Title: Xenopus tropicalis krt78.9, Krt5.4 protein [B1H309]

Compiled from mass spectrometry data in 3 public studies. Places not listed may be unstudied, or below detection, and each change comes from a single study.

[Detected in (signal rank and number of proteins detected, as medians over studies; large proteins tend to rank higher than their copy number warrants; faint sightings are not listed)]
• stratum corneum [no. 2 of 290 (1 study)]
• toe tip [no. 1100 of 2300 (1 study)]
• back skin [no. 1000 of 2100 (1 study)]

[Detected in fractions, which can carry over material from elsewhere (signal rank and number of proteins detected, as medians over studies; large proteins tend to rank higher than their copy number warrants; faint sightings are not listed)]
• skin, stratum corneum [no. 2 of 1200 (1 study)]